# VITISV_002311 (Mannosylglycoprotein endo-beta-mannosidase), Vitis vinifera

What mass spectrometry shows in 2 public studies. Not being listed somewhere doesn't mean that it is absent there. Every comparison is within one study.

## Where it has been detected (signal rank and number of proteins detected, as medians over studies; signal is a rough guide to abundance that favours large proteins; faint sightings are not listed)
leaf petiole  rank 1600 of 3900 (1 study)
leaf petiole (Vitis vinifera with Grapevine red blotch virus)  rank 2000 of 4000 (1 study)

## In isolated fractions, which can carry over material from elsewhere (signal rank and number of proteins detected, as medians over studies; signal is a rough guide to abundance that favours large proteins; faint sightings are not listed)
leaf, apoplastic fluid  rank 79 of 280 (1 study)